## 14-3-3 protein 3 (EHI_006810) in Entamoeba histolytica

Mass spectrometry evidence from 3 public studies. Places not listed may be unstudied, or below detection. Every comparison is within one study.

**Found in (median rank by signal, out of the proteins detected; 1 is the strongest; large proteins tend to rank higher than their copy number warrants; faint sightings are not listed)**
cultured cells	#35 of 1800 (1 study)
3D intestinal model (Homo sapiens with Entamoeba histolytica)	#220 of 1200 (1 study)

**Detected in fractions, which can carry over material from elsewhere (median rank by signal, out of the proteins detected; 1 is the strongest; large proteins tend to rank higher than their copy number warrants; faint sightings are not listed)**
cultured cells, nucleus	#180 of 730 (1 study)